## ZMO0970 (Purine nucleoside permease), Zymomonas mobilis

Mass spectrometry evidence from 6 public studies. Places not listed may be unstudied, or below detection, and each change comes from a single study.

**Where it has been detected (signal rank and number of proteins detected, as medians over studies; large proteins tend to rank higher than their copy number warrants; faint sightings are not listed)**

* cultured cells	rank 870 of 1500 (6 studies, 680 to 990)

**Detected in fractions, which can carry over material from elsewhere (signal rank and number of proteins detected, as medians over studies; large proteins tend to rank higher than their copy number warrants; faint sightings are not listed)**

* cultured cells, culture medium	rank 250 of 1200 (1 study)

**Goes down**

* cellobiose-adapted growth vs glucose growth — extracellular fraction (culture supernatant) of Zymomonas mobilis ZM4 expressing Caulobacter crescentus glycosyl hydrolase GH3 — 2.3x (n=3)
* sucrose-adapted growth vs glucose growth — extracellular fraction (culture supernatant) of Zymomonas mobilis ZM4 expressing Caulobacter crescentus glycosyl hydrolase GH3 — 2.4x (n=3)
* 100% hydrolysate vs minimal medium — Zymomonas mobilis ZM4 cultures grown anaerobically — 1.6x (n=3)
* 0.15 M isobutanol vs untreated minimal medium — Zymomonas mobilis ZM4 cultures grown anaerobically — 1.9x (n=4)